# Gallus gallus SRSF7L, Serine and arginine rich splicing factor 7 like

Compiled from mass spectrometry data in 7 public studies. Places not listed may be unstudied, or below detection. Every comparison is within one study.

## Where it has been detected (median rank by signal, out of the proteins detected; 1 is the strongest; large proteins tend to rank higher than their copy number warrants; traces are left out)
- brain | no. 260 of 6300 (1 study)
- midbrain | no. 420 of 5800 (1 study)
- DT40 cells | no. 460 of 4100 (1 study)
- chondrogenic micromass culture | no. 1200 of 5900 (1 study)
- bursa of Fabricius (Gallus gallus with Reticuloendotheliosis virus) | no. 1200 of 5600 (1 study)
- liver | no. 1200 of 5300 (1 study)
- embryonic fibroblasts | no. 910 of 2300 (1 study)

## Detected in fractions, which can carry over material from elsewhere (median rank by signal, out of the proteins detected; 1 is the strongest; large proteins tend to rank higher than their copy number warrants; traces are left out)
- DT40 cells, chromatin | no. 460 of 4200 (1 study)

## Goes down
- day 6 vs day 1 of chondrogenic culture [chondrogenic micromass cultures from chicken embryonic limb bud chondroprogenitor cells]: 1.5-fold (n=3)